# Aedes aegypti Proteasome subunit alpha type (5572867) [Q16TY4]

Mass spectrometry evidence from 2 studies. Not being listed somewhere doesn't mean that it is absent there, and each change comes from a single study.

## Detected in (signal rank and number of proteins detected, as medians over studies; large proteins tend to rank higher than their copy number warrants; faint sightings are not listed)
- Aag-2 cells (Aedes aegypti with Chikungunya virus) — no. 360 of 1300 (1 study)
- embryo (Aedes aegypti with Wolbachia pipientis) — no. 370 of 1000 (1 study)
- Aag-2 cells — no. 440 of 1400 (1 study)
- testis (Aedes aegypti with Wolbachia pipientis) — no. 580 of 2400 (1 study)